Title: Glycine max A0A0R0G3Y8, 4-hydroxy-4-methyl-2-oxoglutarate aldolase

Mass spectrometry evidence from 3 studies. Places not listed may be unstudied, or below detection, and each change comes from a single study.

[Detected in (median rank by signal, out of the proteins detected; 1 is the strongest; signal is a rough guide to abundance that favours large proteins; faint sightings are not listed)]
seed	rank 620 of 3500 (1 study)
leaf	rank 950 of 4500 (2 studies, 680 to 1200)

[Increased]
low phosphate vs high phosphate — first trifoliate leaves of soybean (Williams 82) seedlings grown hydroponically — 1.7× (n=3)